BT_4247 (SusC homolog), Bacteroides thetaiotaomicron

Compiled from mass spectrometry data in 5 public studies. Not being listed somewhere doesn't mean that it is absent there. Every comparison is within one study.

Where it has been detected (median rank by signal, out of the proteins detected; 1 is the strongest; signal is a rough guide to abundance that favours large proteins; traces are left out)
* cultured cells	no. 1200 of 1800 (2 studies, 820 to 1500)

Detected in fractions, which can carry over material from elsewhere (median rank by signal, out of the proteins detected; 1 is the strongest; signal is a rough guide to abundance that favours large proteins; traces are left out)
* cultured cells, membranes	no. 300 of 3200 (1 study)
* cultured cells, outer membrane vesicles	no. 160 of 760 (1 study)

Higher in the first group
* egg-white protein vs glucose as sole carbon source — Bacteroides thetaiotaomicron VPI-5482 cultures in minimal medium — 2.7x (n=3)
* mucin vs glucose as sole carbon source — Bacteroides thetaiotaomicron VPI-5482 cultures in minimal medium — 120x (n=3)
* soy protein vs glucose as sole carbon source — Bacteroides thetaiotaomicron VPI-5482 cultures in minimal medium — 2.9x (n=3)
* yeast protein vs glucose as sole carbon source — Bacteroides thetaiotaomicron VPI-5482 cultures in minimal medium — 3.3x (n=3)
* rokA (glucokinase) deletion vs wild type — whole cells of Bacteroides thetaiotaomicron VPI-5482 — 2.3x (n=5)
* rokA deletion in ppGpp0 background vs ppGpp0 alone — whole cells of Bacteroides thetaiotaomicron VPI-5482 — 2.1x (n=6)

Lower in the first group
* glucose-6-phosphate dehydrogenase (BT1221) deletion vs wild type — outer membrane vesicles from cultures of Bacteroides thetaiotaomicron VPI-5482 — 5.1x (n=5)
* BT1221 (G6PDH) deletion vs wild type — whole cells of Bacteroides thetaiotaomicron VPI-5482 — 2.9x (n=6)